# Rattus norvegicus Dfna5 – Protein Dfna5

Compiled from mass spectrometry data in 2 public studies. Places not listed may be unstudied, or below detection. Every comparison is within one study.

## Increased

• thapsigargin 200 nM (16 h) vs untreated [rat INS-1E insulinoma cells]: 2.8-fold (n=2)
• thapsigargin 200 nM (24 h) vs untreated [rat INS-1E insulinoma cells]: 2.6-fold (n=2)

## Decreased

• bile acid diet (1% w/w, 10 days) vs control diet [colonic epithelial cells isolated from male Wistar Munich rats]: 1.4-fold (n=5)